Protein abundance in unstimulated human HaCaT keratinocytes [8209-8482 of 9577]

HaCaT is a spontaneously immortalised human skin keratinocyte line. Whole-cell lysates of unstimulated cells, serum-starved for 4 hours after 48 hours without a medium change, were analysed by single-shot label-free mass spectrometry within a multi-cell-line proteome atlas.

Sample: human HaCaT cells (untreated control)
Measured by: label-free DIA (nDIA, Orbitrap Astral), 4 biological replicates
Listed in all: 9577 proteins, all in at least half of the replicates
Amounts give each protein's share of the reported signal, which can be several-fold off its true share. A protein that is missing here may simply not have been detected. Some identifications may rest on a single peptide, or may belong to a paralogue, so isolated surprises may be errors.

Gene name	Abundance (ppm)
TIAM1	3.3
PIGA	3.3
SPON2	3.3
TMEM44	3.2
CRPPA	3.2
KBTBD6	3.2
PLIN2	3.2
PIGV	3.2
SLC25A29	3.2
BTN2A1	3.2
CDC7	3.2
B3GNT2	3.2
ETS1	3.2
SNX21	3.2
ANKIB1	3.2
RTL8B	3.2
CDC42SE1	3.2
DDX12P	3.2
FLRT3	3.2
FAM185A	3.2
CUL9	3.2
WDR62	3.2
IFT46	3.2
RGP1	3.2
EVI5	3.2
SMIM10L1	3.2
EPC1	3.2
SEMA3A	3.2
MTTP	3.2
USP38	3.2
P2RY2	3.2
CLUAP1	3.2
DYNC2I1	3.2
POC1A	3.2
LIN52	3.2
LYPD3	3.2
CRY2	3.2
PWWP2B	3.2
HAUS7	3.2
MCRIP2	3.2
FOXO3	3.2
NET1	3.2
KLHL20	3.2
ABHD17C	3.2
JARID2	3.1
FBXW8	3.1
PACC1	3.1
TRIM37	3.1
ZBTB4	3.1
ORAI1	3.1
MKNK2	3.1
TRANK1	3.1
TENT4A	3.1
OCC1	3.1
TRIM62	3.1
SLC25A28	3.1
PTTG1	3.1
ARLN	3.1
TMEM185B	3.1
PCGF1	3.1
FBXL3	3.1
LATS2	3.1
SLC38A9	3.1
BCL9	3.1
ROR1	3.1
XDH	3.1
FOXJ2	3.1
CCDC102A	3.1
TNFSF10	3.1
TCTN2	3.1
MMP13	3.1
GPRASP2	3.1
BMP1	3.1
FAM53B	3.1
NEB	3.1
SAMD11	3.1
DYNC2LI1	3.1
ROR2	3.1
EVI5L	3.1
TRIM68	3.1
OVOL2	3.1
CEP152	3.1
IQCC	3.1
DUSP9	3.1
KCNAB2	3.1
FAM193A	3.1
PWWP3A	3.1
POLK	3.1
DPY19L4	3.1
LNX2	3.1
COP1	3.1
ABLIM2	3.1
SMUG1	3.1
C2orf68	3.1
INO80B	3
RNF13	3
CENPP	3
GJB5	3
GBA2	3
BTK	3
SH2B2	3
RNF11	3
ALAS1	3
IGSF9	3
PLEKHN1	3
TTC33	3
FAM86B2/FAM86B1	3
TADA3	3
FANCE	3
SLC11A2	3
NCBP2AS2	3
RAB36	3
RNF34	3
MON1A	3
PCBP3	3
R3HDM2	3
SIAH1	3
UBXN2B	3
PTPN18	3
GPATCH2L	3
FBXO5	3
ATP13A2	3
PLXNB1	3
POLQ	3
GNB5	3
TBC1D8	3
NTAN1	3
ALKBH1	2.9
DCAF10	2.9
BLOC1S6	2.9
ABITRAM	2.9
KHK	2.9
METTL4	2.9
TANC2	2.9
NID1	2.9
FAM118A	2.9
ARMC7	2.9
MT-ND6	2.9
THAP4	2.9
BOK	2.9
GRPEL2	2.9
ALOX12B	2.9
SNAPC3	2.9
P4HTM	2.9
TRIM44	2.9
WDSUB1	2.9
FAM174A	2.9
DHRS9	2.9
GALNT18	2.9
MAN2A2	2.9
ELF4	2.9
NEK1	2.9
ZNF518A	2.9
SPHK1	2.9
POMT2	2.9
RTL10	2.9
PLK2	2.9
ZNF280D	2.9
XK	2.9
NDFIP2	2.9
HELB	2.9
NEMP1	2.9
GPSM1	2.9
ZNF580	2.9
DCLRE1C	2.9
C15orf39	2.9
MFAP3	2.9
ADAM8	2.9
SLC22A5	2.9
FRY	2.9
EPHA3	2.9
RAB40B	2.9
SMIM8	2.9
DTD2	2.9
AP1AR	2.9
TTC22	2.9
PJA1	2.9
PHF19	2.9
SERPINI1	2.9
PEX12	2.9
MYSM1	2.9
SNRNP35	2.8
KRT6B	2.8
DGCR2	2.8
RAB40C	2.8
PAQR4	2.8
FAM89B	2.8
PHLDB3	2.8
KAT14	2.8
USP37	2.8
BMAL1	2.8
SLC7A8	2.8
ZBED5	2.8
PPARG	2.8
AIRIM	2.8
LRRC45	2.8
IFNGR1	2.8
NEDD9	2.8
DYNC1I1	2.8
GIGYF1	2.8
COA8	2.8
MLX	2.8
TCF4	2.8
NKIRAS1	2.8
DENND5A	2.8
DXO	2.8
TLR2	2.8
FAM204A	2.8
FOXM1	2.8
SIRPA	2.8
PIK3R3	2.8
FAN1	2.8
ESCO1	2.8
TTC3	2.8
SLC37A3	2.8
SPATA2	2.8
SOX9	2.8
VANGL2	2.8
UBXN8	2.8
CDC25B	2.8
GALNT10	2.8
BAHD1	2.8
ABCA7	2.8
MMP15	2.8
ACCS	2.8
PABIR2	2.8
ZFAND3	2.8
INTS6L	2.8
C2orf42	2.8
TAF13	2.8
MFSD8	2.8
ENTPD4	2.8
SMO	2.8
MCM8	2.8
RNF146	2.8
TUBB8	2.8
SLC66A3	2.8
SAT2	2.8
SIVA1	2.8
PEG10	2.8
PPT2	2.7
COQ4	2.7
UST	2.7
DZIP3	2.7
NCOA2	2.7
CCDC138	2.7
KLF16	2.7
GBP7	2.7
PIAS3	2.7
RAB20	2.7
NR4A3	2.7
TAF11	2.7
WHAMM	2.7
TECPR2	2.7
LY75	2.7
DTNB	2.7
C15orf61	2.7
SCNM1	2.7
RNFT1	2.7
MIGA1	2.7
C16orf74	2.7
SCAP	2.7
ASB7	2.7
NEU3	2.7
ARID3A	2.7
FOXC1	2.7
KLHDC10	2.7
TBC1D25	2.7
RELB	2.7
RASSF6	2.7
HMGCR	2.7
DPH3	2.7
COX18	2.7
TUBA8	2.7